Glycine max GLYMA_12G037400, Fructose-bisphosphate aldolase

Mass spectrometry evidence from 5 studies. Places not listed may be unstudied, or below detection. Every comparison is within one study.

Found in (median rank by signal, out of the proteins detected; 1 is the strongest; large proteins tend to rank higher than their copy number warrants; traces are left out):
* leaf: no. 16 of 1800 (3 studies, 13 to 31)
* leaf (Glycine max with Tetranychus urticae): no. 19 of 840 (1 study)
* root: no. 630 of 5500 (1 study)
* radicle: no. 770 of 3100 (1 study)